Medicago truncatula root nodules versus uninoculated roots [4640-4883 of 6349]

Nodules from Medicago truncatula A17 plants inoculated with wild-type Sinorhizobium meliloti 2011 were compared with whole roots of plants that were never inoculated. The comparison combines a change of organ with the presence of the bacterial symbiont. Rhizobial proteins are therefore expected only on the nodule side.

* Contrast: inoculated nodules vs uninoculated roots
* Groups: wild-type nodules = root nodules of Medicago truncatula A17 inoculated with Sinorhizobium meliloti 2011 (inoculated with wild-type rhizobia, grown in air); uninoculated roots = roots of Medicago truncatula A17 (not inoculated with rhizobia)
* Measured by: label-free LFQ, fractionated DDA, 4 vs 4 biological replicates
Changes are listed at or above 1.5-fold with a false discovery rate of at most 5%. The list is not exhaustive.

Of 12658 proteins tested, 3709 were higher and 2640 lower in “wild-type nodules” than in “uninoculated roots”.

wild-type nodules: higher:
* 11422758, HVA22-like protein	1.9×
* 11416125, NAC-like transcription factor	1.9×
* G7K3Q2, Putative dual-specificity kinase TKL-Pl-4 family	1.9×
* 11433622, Transmembrane protein, putative	1.9×
* 11415051, NF-X1-type zinc finger protein NFXL1	1.9×
* 11427502, DEAD-box ATP-dependent RNA helicase-like protein	1.9×
* 25500333, Putative sterile alpha motif/pointed domain-containing protein	1.9×
* 11446689, 40S ribosomal protein S11-1	1.9×
* G7JBJ8, Nucleolar essential protein	1.9×
* 11416488, AT-hook motif nuclear-localized protein	1.9×
* 25495925, Noc2p family protein	1.9×
* G7L261, GYF domain protein	1.9×
* 11418478, ARM repeat CCCH-type zinc finger protein	1.9×
* 11414801, Bacterial long-chain fatty acid CoA synthetase	1.9×
* 25488366, Preprotein translocase subunit SecY	1.9×
* MTR_6g079830, Pentatricopeptide (PPR) repeat protein	1.9×
* A0A072TMW6, GPI transamidase component Gpi16 subunit-like protein	1.9×
* A0A072V1D8, Alpha/beta fold hydrolase	1.9×
* A0A072UIJ3, Aspartokinase	1.9×
* 25489021, Putative transcription factor C3H family	1.9×
* 25499934, Acetylornithine aminotransferase	1.9×
* G7LFG0, C-4 methylsterol oxidase	1.9×
* G7IE09, Amino-terminal domain cyclin	1.9×
* G7KC55, Transmembrane protein, putative	1.9×
* 11423680, DNA-binding protein alba protein	1.9×
* RBP1, RNA-binding protein 1	1.9×
* 25485683, Chromatin remodeling protein	1.9×
* 25502471, DNA repair and recombination protein	1.9×
* 11439242, Putative Root UVB sensitive family	1.9×
* G7JEV4, 60S ribosomal protein L38A	1.9×
* G7KDV9, Haloacid dehalogenase-like hydrolase domain protein	1.9×
* 25490297, GDP-fucose O-fucosyltransferase-like protein	1.9×
* 11441100, Nonsense-mediated mRNA decay protein	1.9×
* MTR_8g033360, CAZy family GT8 glycosyltransferase	1.9×
* 25482221, Putative tRNA pseudouridine(55) synthase	1.9×
* 11432334, ZIP zinc/iron transport family protein	1.9×
* G7K080, Ubiquitin-40S ribosomal S27a-like protein	1.9×
* MTR_4g102520, Pre-mRNA splicing factor	1.9×
* 25502342, Peptidyl-prolyl cis-trans isomerase	1.9×
* MTR_2g090770, Proteophosphoglycan-like protein, putative	1.9×
* 25499014, Eukaryotic translation initiation factor 3 subunit M	1.9×
* 11422765, Putative transcription regulator IWS1 family	1.9×
* 25491180, YGGT family protein	1.9×
* A0A072VFF0, Putative CRAL-TRIO lipid binding domain, CRAL/TRIO domain-containing protein	1.9×
* MTR_1g111180, Serine/Threonine kinase domain protein	1.9×
* G8A2H3, DNA-(apurinic or apyrimidinic site) lyase	1.9×
* MTR_3g093440, Heat shock protein 70 (HSP70)-interacting protein, putative	1.9×
* 11431306, Putative amino acid transporter, transmembrane domain-containing protein	1.9×
* 11437947, Histone-lysine N-methyltransferase SUVR2-like protein	1.9×
* 25482189, ATP-dependent RNA helicase DHX8	1.9×
* 25492105, Peroxidase	1.9×
* A0A072TT39, Exostosin-like protein	1.9×
* A0A072VJB3, Glutamate-ammonia ligase-like protein	1.9×
* 11413473, Threonine endopeptidase	1.9×
* 25484640, Putative transcription factor bHLH family	1.9×
* G7IPR8, Protein silencing defective protein	1.9×
* 11439049, AT-hook motif nuclear-localized protein	1.9×
* 11413148, Phosphatase 2C family protein	1.9×
* 11439740, 2OG-Fe(II) oxygenase family protein	1.9×
* G7JA92, CPR5, putative	1.9×
* 25493782, MYB-like transcription factor family protein	1.9×
* G7JLE9, Det1 complexing ubiquitin ligase	1.8×
* 25499931, Metacaspase-like protein	1.8×
* 25483485, D111/G-patch domain protein	1.8×
* 11424765, DS12 from 2D-PAGE of leaf protein, putative	1.8×
* 11443565, Naringenin 3-dioxygenase (Flavanone-3-hydroxylase)	1.8×
* 11421679, Mitochondrial inner membrane translocase subunit Tim17/Tim22/Tim23/peroxisomal protein PMP24	1.8×
* 25489481, Phosphate-responsive 1 family protein	1.8×
* A0A072UFL3, Sister chromatid cohesion PDS5-like protein	1.8×
* 25483767, 40S ribosomal protein S17	1.8×
* 11416371, OTU-like cysteine protease	1.8×
* G7J680, Proline-rich cell wall-like protein	1.8×
* 25498874, AT-hook motif nuclear-localized protein	1.8×
* 25485128, Emp24/gp25L/p24 family protein	1.8×
* 11434954, Formin-like protein	1.8×
* 11422681, Putative tRNA (Cytosine(34)-C(5))-methyltransferase	1.8×
* 11432047, Nicotiana tabacum ORF protein	1.8×
* ftsz1, Cell division FtsZ-like protein	1.8×
* G7L892, Like-COV protein	1.8×
* 11405190, U1 small nuclear ribonucleoprotein 70 kDa protein, putative	1.8×
* 25480060, Glutamine cyclotransferase	1.8×
* 11431994, Glycoside hydrolase family 5 protein	1.8×
* 11407595, Eukaryotic translation initiation factor 3 subunit G	1.8×
* A0A072UDR1, Long-chain-alcohol oxidase	1.8×
* 11428221, Cytochrome P450 family protein	1.8×
* 25493625, Cytochrome P450 family protein	1.8×
* MTR_7g057520, Nuclear transport factor 2 and RNA recognition motif protein	1.8×
* 25483077, Core-2/I-branching enzyme	1.8×
* 11427354, Gamma-glutamylcyclotransferase	1.8×
* A0A072VEJ2, Putative transcription factor Trihelix family	1.8×
* G7JXC8, Putative ribosomal RNA-processing protein	1.8×
* G7J865, Putative adenosinetriphosphatase	1.8×
* 11430018, Alpha-L-arabinofuranosidase/beta-D-xylosidase	1.8×
* 11432917, Homeobox leucine zipper protein	1.8×
* 25492782, Peptidyl-prolyl cis-trans isomerase	1.8×
* 11438231, Mechanosensitive ion channel protein	1.8×
* 11426579, Putative ribosomal RNA-processing protein	1.8×
* 11415940, GAMYB-binding protein	1.8×
* 11422697, Asparagine synthetase [glutamine-hydrolyzing]	1.8×
* 25493478, LRR receptor-like kinase	1.8×
* 11431337, ABC-2 and plant PDR ABC-type transporter family protein	1.8×
* 25483457, RRP12-like protein	1.8×
* A0A072VKB9, RING/U-box protein	1.8×
* 25483919, Glutamate-ammonia ligase-like protein	1.8×
* 11416820, Putative RNA helicase transcription factor C3H family	1.8×
* 25493522, FRIGIDA-like protein	1.8×
* A0A072V9X4, Putative tetratricopeptide-like helical domain, thioredoxin-like protein	1.8×
* 25502286, Plant/T8M16-80 protein	1.8×
* 11439120, Pigment defective 320 protein	1.8×
* 11418875, Cryptochrome 2B apoprotein	1.8×
* 11421306, O-glycosyl hydrolase family 17 protein	1.8×
* 11422934, Nuclear pore complex protein NUP1-like	1.8×
* 11412168, FG-GAP repeat protein	1.8×
* 25483638, TPX2 (Targeting protein for Xklp2) family protein	1.8×
* 11422088, Uncharacterized protein	1.8×

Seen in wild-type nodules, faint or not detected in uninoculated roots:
* ID:35935038, hypothetical protein	4/4 replicates
* ID:35922242, Transcriptional regulator,LysR family	4/4 replicates
* ID:35922075, Hypothetical protein	4/4 replicates
* hrcA, putative heat-inducible transcription repressor protein	4/4 replicates
* ID:35921021, ABC transporter,periplasmic solute-binding protein	4/4 replicates
* ID:35922342, KdpD histidine kinase	4/4 replicates
* ID:35938302, Putative two-component response regulator	4/4 replicates
* ID:35968311, Acyl carrier protein	4/4 replicates
* ID:35936358, hypothetical protein	4/4 replicates
* ID:35919919, ABC transporter,ATP-binding protein	4/4 replicates
* ID:35935443, Transcription regulator,GntR family	4/4 replicates
* ID:35936865, Putative polyols and C6 monosaccharide ABC transporter,periplasmic solute-binding protein	4/4 replicates
* ID:35968644, Putative isochorismatase family protein	4/4 replicates

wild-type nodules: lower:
* MTR_3g035733, ATP synthase epsilon chain	2×
* 11405245, Phospholipid-transporting ATPase	2×
* 11433210, Glutamate dehydrogenase	2×
* 25485682, Aspartic protease in GUARD CELL-like protein	2×
* G7K519, Lipid transfer protein	2×
* A0A072VC19, Beta-galactosidase	2×
* G7KWF0, Fungal proteinase A, aspartic proteinase superfamily protein	2×
* 11412968, CSL zinc finger protein, putative	2×
* 11425771, Putative 5-nucleotidase	2×
* G7J6K3, Guanine nucleotide-binding protein beta subunit-like protein	2×
* 11433077, MAPK kinase substrate protein	2×
* G7LFS2, DUF668 family protein	2×
* 11429236, GT4	2×
* A0A072VAG8, Putative E3 ubiquitin-protein ligase MARCH	2×
* G7INW2, Phosphatase 2C family protein	1.9×
* 11417972, RALF	1.9×
* A0A072UYP6, Actin filament bundling protein P-115-ABP	1.9×
* 11433559, DUF810 family protein	1.9×
* 11430592, N-acetyl-gamma-glutamyl-phosphate reductase	1.9×
* 25499284, Glutathione gamma-glutamylcysteinyltransferase	1.9×
* 11437276, Putative transferase	1.9×
* 25489024, Eukaryotic aspartyl protease family protein	1.9×
* MTR_4g113720, PPPDE thiol peptidase family protein, putative	1.9×
* 11435114, Uncharacterized protein	1.9×
* 25489071, NB-ARC domain disease resistance protein	1.9×
* 25493464, HXXXD-type acyl-transferase family protein	1.9×
* 11424645, Drug resistance transporter-like ABC domain protein	1.9×
* 25485344, Biotin/lipoate A/B protein ligase family protein	1.9×
* 25480363, Stress responsive A/B barrel domain protein	1.9×
* 11423405, Pti1-like kinase	1.9×
* G7KYK4, Calcium-binding EF-hand	1.9×
* MTR_5g013260, FAD/NAD(P)-binding oxidoreductase family protein	1.9×
* 11410348, GDSL-like lipase/acylhydrolase	1.9×
* MTR_3g027250, LRR and NB-ARC domain disease resistance protein	1.9×
* 11418778, Cyclin-dependent kinases regulatory subunit	1.9×
* 11423941, Enoyl-CoA hydratase/isomerase family protein	1.9×
* G7KIV2, Senescence-associated protein	1.9×
* 11425754, Cytochrome P450 family 81 protein	1.9×
* 11424582, Salt stress response/antifungal domain protein	1.9×
* 25485266, Cysteine-rich receptor-kinase-like protein	1.9×
* 25486332, 50S ribosomal protein L7/L12	1.9×
* 25495443, LRR receptor-like Serine/Threonine-kinase plant, putative	1.9×
* A0A072USH5, Putative nucleotide-binding alpha-beta plait domain-containing protein	1.9×
* 11429401, Serine hydroxymethyltransferase	1.9×
* G7JQF7, Acyl-CoA dehydrogenase	1.9×
* 25484049, Putative riboflavin synthase	1.9×
* A0A072U3F3, LRR receptor-like Serine/Threonine-kinase RKF3, putative	1.9×
* 11428800, Glycosyltransferase	1.9×
* 11429071, Glycosyltransferase	1.9×
* 11427353, Kinase C-like zinc finger protein	1.9×
* A0A072U553, Calcium-dependent phospholipid-binding copine family protein	1.9×
* A0A072USG5, AFG1-family ATPase	1.9×
* 25495350, Malonyl-CoA:isoflavone 7-O-glucoside malonyltransferase	1.9×
* 25490849, Pleckstrin-like (PH) domain protein	1.9×
* 25487128, Cytochrome P450 family 72 protein	1.9×
* G7JK12, Filament-plant-like protein, putative	1.9×
* 11416329, Putative tRNA (Guanosine(18)-2-O)-methyltransferase	1.9×
* 11421464, Dihydropyrimidinase	1.9×
* 11419286, MLO-like protein	1.9×
* 25484215, Glutathione S-transferase-like protein	1.9×
* G7LG19, Prefoldin	1.9×
* 25496332, Albumin-2 protein	1.9×
* 25492217, Putative NADH:ubiquinone reductase (Non-electrogenic)	1.9×
* 25488588, Disease resistance protein (CC-NBS-LRR class) family protein	1.9×
* G7JB62, Major intrinsic protein (MIP) family transporter	1.9×
* 25488579, NBS-LRR type disease resistance protein	1.9×
* G7J5H4, Kinesin light chain	1.9×
* 11432675, GDSL-like lipase/acylhydrolase	1.9×
* 11431272, Acetyl-CoA carboxylase, putative	1.9×
* A0A072VNR5, Putative major sperm protein (MSP)	1.9×
* 11440749, Putative nucleotide-binding alpha-beta plait domain-containing protein	1.9×
* A0A072TX02, 3-hydroxyisobutyryl-CoA hydrolase-like protein	1.9×
* G7JS72, Stress responsive A/B barrel domain protein	1.9×
* MTR_8g023510, Lectin 1	1.9×
* MTR_5g094340, Calcium-dependent lipid-binding (CaLB domain) family protein	1.9×
* MTR_4g107730, SPFH/band 7/PHB domain membrane-associated family protein	1.9×
* 11427581, Elongation factor Ts, mitochondrial	1.9×
* G7K8J3, Peptide methionine sulfoxide reductase family protein	1.9×
* 25502673, Indole-3-acetic acid-amido synthetase	1.9×
* 11444052, Phloem protein	1.9×
* MTR_8g005980, Cytoplasmic-like malate dehydrogenase	1.9×
* 25488300, Cytochrome P450 family protein	1.9×
* 11435056, Mitochondrial import inner membrane translocase subunit	1.9×
* 25484160, Putative tetraspanin/Peripherin	1.9×
* 25493623, Esterase/lipase/thioesterase family protein	1.9×
* 25485504, Alpha-glucosidase	1.9×
* MTR_8g024050, Soluble inorganic pyrophosphatase	1.9×
* 11420564, Receptor-like serine/threonine-protein kinase	1.9×
* 11406731, Uncharacterized protein	1.9×
* 25497584, Disease resistance protein (CC-NBS-LRR class) family protein	1.9×
* 11412909, DNA-damage-repair/toleration DRT100-like protein	1.9×
* 25496306, Receptor-like serine/threonine-protein kinase	1.9×
* 25502117, Serine/threonine-protein phosphatase	1.9×
* 25495301, Putative peptidase Do	1.9×
* MTR_4g013375, Disease resistance protein (TIR-NBS-LRR class)	1.9×
* 11435320, WNK kinase	1.9×
* 25485998, LRR receptor-like kinase	1.9×
* 11439651, Glucose-6-phosphate 1-epimerase	1.9×
* 25489941, Subtilisin-like serine protease	1.9×
* 11410156, Uncharacterized protein	1.9×
* 11442381, DUF538 family protein	1.9×
* 11413239, Phosphoenolpyruvate carboxylase	1.9×
* 25501768, Amidase C869.01-like protein, putative	1.9×
* MTR_4g009340, UPF0481 plant-like protein	1.9×
* 11409421, Disease resistance protein (CC-NBS-LRR class) family protein	1.9×
* 11427944, Deoxyribonucleoside kinase	1.9×
* 25489756, Basic blue-like protein	1.9×
* G7IBZ0, Putative sterol 3-beta-glucosyltransferase	1.9×
* 11411618, LRR receptor-like kinase family protein	1.9×
* 11414871, Tubulin beta chain	1.9×
* 25489712, UDP-sugar pyrophosphorylase 1	1.9×
* MTR_4g094402, Pentatricopeptide (PPR) repeat protein	1.9×
* A0A072U270, Feronia receptor-like kinase	1.9×
* 11407110, Cinnamoyl-CoA reductase-like protein	1.9×
* 11422704, GroES chaperonin	1.9×
* 25500561, Exocyst subunit Exo70 family protein	1.9×